Proteins captured by a biotinylated mitoxantrone probe versus streptavidin beads alone in lysates of BRCA1-corrected human UWB1.289 ovarian cancer cells

UWB1.289 is a human ovarian carcinoma line that lacks functional BRCA1. The corrected version used here re-expresses wild-type BRCA1 and so is proficient in homologous recombination. Mitoxantrone is an anthracenedione chemotherapeutic that intercalates into DNA and poisons topoisomerase II. Cell lysates were incubated with a biotin-tagged mitoxantrone probe or with solvent only, captured on streptavidin magnetic beads, eluted with acidic glycine, and compared by spectral counting.

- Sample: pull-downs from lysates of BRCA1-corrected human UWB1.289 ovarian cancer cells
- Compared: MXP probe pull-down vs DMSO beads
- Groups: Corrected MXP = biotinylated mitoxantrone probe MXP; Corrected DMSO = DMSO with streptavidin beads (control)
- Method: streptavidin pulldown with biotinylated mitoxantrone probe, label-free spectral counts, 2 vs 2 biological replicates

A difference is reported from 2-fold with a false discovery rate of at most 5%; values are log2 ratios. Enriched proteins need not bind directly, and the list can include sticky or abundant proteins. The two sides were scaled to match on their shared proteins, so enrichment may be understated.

Of 1159 proteins compared, 94 were enriched.

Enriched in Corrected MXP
- RPL21 – Large ribosomal subunit protein eL21  +5.4, 2/2 agree, q=0.007
- YBX3 – Y-box-binding protein 3  +4.4, 2/2 agree, q=0.02
- RPL7A – Large ribosomal subunit protein eL8  +4.3, 2/2 agree, q=0.03
- ALYREF – THO complex subunit 4  +4.0, 2/2 agree, q=0.01
- YBX1 – Y-box-binding protein 1  +3.5, 2/2 agree, q=0.03
- NOLC1 – Nucleolar and coiled-body phosphoprotein 1  +3.3, 2/2 agree, q=0.03
- RPL13 – Large ribosomal subunit protein eL13  +2.7, 2/2 agree, q=0.03
- RPL12 – Large ribosomal subunit protein uL11  +2.7, 2/2 agree, q=0.03
- HNRNPC – Heterogeneous nuclear ribonucleoproteins C1/C2  +2.4, 2/2 agree, q=0.05

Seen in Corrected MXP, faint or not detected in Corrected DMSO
- STAU1 – Double-stranded RNA-binding protein Staufen homolog 1  2/2 replicates
- IGF2BP1 – Insulin-like growth factor 2 mRNA-binding protein 1  2/2 replicates
- PRRC2C – Protein PRRC2C  2/2 replicates
- HP1BP3 – Heterochromatin protein 1-binding protein 3  2/2 replicates
- RBM34 – RNA-binding protein 34  2/2 replicates
- RBMX – RNA-binding motif protein, X chromosome  2/2 replicates
- TCOF1 – Treacle protein  2/2 replicates
- SRFBP1 – Serum response factor-binding protein 1  2/2 replicates
- ILF3 – Interleukin enhancer-binding factor 3  2/2 replicates
- RBM28 – RNA-binding protein 28  2/2 replicates
- SF3B2 – Splicing factor 3B subunit 2  2/2 replicates
- RPL32 – Large ribosomal subunit protein eL32  2/2 replicates
- PRKRA – Protein activator of interferon induced protein kinase EIF2AK2  2/2 replicates
- LIMA1 – LIM domain and actin-binding protein 1  2/2 replicates
- RPL10A – Large ribosomal subunit protein uL1  2/2 replicates
- HNRNPA0 – Heterogeneous nuclear ribonucleoprotein A0  2/2 replicates
- POLR1G – DNA-directed RNA polymerase I subunit RPA34  2/2 replicates
- RPL36 – Large ribosomal subunit protein eL36  2/2 replicates
- RALY – RNA-binding protein Raly  2/2 replicates
- IGF2BP3 – Insulin-like growth factor 2 mRNA-binding protein 3  2/2 replicates
- HNRNPA1 – Heterogeneous nuclear ribonucleoprotein A1  2/2 replicates
- RPL3 – Large ribosomal subunit protein uL3  2/2 replicates
- MKI67 – Proliferation marker protein Ki-67  2/2 replicates
- RPS12 – Small ribosomal subunit protein eS12  2/2 replicates
- H1-10 – Histone H1.10  2/2 replicates
- RPLP2 – Large ribosomal subunit protein P2  2/2 replicates
- MRPL11 – Large ribosomal subunit protein uL11m  2/2 replicates
- H2BC11/H2BC17/H2BC21/… – Histone H2B type 1-J  2/2 replicates
- PRRC2A – Protein PRRC2A  2/2 replicates
- MAP4 – Microtubule-associated protein 4  2/2 replicates
- CCDC137 – Coiled-coil domain-containing protein 137  2/2 replicates
- FBL – rRNA 2'-O-methyltransferase fibrillarin  2/2 replicates
- RPS28 – Small ribosomal subunit protein eS28  2/2 replicates
- NOP10 – H/ACA ribonucleoprotein complex subunit 3  2/2 replicates
- NUSAP1 – Nucleolar and spindle-associated protein 1  2/2 replicates
- SRRM2 – Serine/arginine repetitive matrix protein 2  2/2 replicates
- DEK – Protein DEK  2/2 replicates
- MYBBP1A – Myb-binding protein 1A  2/2 replicates
- PSIP1 – PC4 and SFRS1-interacting protein  2/2 replicates
- EIF2S2 – Eukaryotic translation initiation factor 2 subunit 2  2/2 replicates
- STAU2 – Double-stranded RNA-binding protein Staufen homolog 2  2/2 replicates
- REXO4 – RNA exonuclease 4  2/2 replicates
- RPS2 – Small ribosomal subunit protein uS5  2/2 replicates
- MRPS28 – Small ribosomal subunit protein bS1m  2/2 replicates
- ZNF346 – Zinc finger protein 346  2/2 replicates
- RRS1 – Ribosome biogenesis regulatory protein homolog  2/2 replicates
- NHP2 – H/ACA ribonucleoprotein complex subunit 2  2/2 replicates
- RBMS2 – RNA-binding motif, single-stranded-interacting protein 2  2/2 replicates
- SUB1 – Activated RNA polymerase II transcriptional coactivator p15  2/2 replicates
- RPL5 – Large ribosomal subunit protein uL18  2/2 replicates
- H1-1 – Histone H1.1  2/2 replicates
- PGAM5 – Serine/threonine-protein phosphatase PGAM5, mitochondrial  2/2 replicates
- NOP16 – Nucleolar protein 16  2/2 replicates
- MRPS18A – Large ribosomal subunit protein mL66  2/2 replicates
- DDX18 – ATP-dependent RNA helicase DDX18  2/2 replicates
- ZC3H18 – Zinc finger CCCH domain-containing protein 18  2/2 replicates
- ZC2HC1A – Zinc finger C2HC domain-containing protein 1A  2/2 replicates
- ILF2 – Interleukin enhancer-binding factor 2  2/2 replicates
- RSL1D1 – Ribosomal L1 domain-containing protein 1  2/2 replicates
- NUMA1 – Nuclear mitotic apparatus protein 1  2/2 replicates
- FYTTD1 – UAP56-interacting factor  2/2 replicates
- CUSTOS – Protein CUSTOS  2/2 replicates
- RPL26L1 – Ribosomal protein uL24-like  2/2 replicates
- PHF6 – PHD finger protein 6  2/2 replicates
- HNRNPA3 – Heterogeneous nuclear ribonucleoprotein A3  2/2 replicates
- UTP14A – U3 small nucleolar RNA-associated protein 14 homolog A  2/2 replicates
- PTBP1 – Polypyrimidine tract-binding protein 1  2/2 replicates
- PYM1 – Partner of Y14 and mago  2/2 replicates
- RBMS1 – RNA-binding motif, single-stranded-interacting protein 1  2/2 replicates
- H1-0 – Histone H1.0  2/2 replicates
- NSD2 – Histone-lysine N-methyltransferase NSD2  2/2 replicates
- PCNP – PEST proteolytic signal-containing nuclear protein  2/2 replicates
- GATAD2A – Transcriptional repressor p66-alpha  2/2 replicates
- MACROH2A1 – Core histone macro-H2A.1  2/2 replicates
- WDR74 – WD repeat-containing protein 74  2/2 replicates
- CRISPLD1 – Cysteine-rich secretory protein LCCL domain-containing 1  2/2 replicates
- RRP1B – Ribosomal RNA processing protein 1 homolog B  2/2 replicates
- EIF6 – Eukaryotic translation initiation factor 6  2/2 replicates
- WDR5 – WD repeat-containing protein 5  2/2 replicates
- LSM14B – LSM family member 14B  2/2 replicates
- RPL18 – Large ribosomal subunit protein eL18  2/2 replicates
- SDAD1 – Protein SDA1 homolog  2/2 replicates
- DNTTIP2 – Deoxynucleotidyltransferase terminal-interacting protein 2  2/2 replicates
- MRPL18 – Large ribosomal subunit protein uL18m  2/2 replicates
- NOL7 – U3 small nucleolar RNA-associated protein NOL7  2/2 replicates

Proteins enriched on the probe are dominated by RNA-binding machinery: large ribosomal subunit proteins such as eL21, eL8 and eL13, the Y-box proteins YBX1 and YBX3, nucleolar ribosome-biogenesis factors such as NOLC1, TCOF1, RBM28 and RBM34, and mRNA processing and export factors such as ALYREF, HNRNPC and SF3B2. Mitoxantrone binds nucleic acids, and no nuclease step is described, so many of these proteins may have been captured through bridging RNA or DNA rather than by binding the drug directly.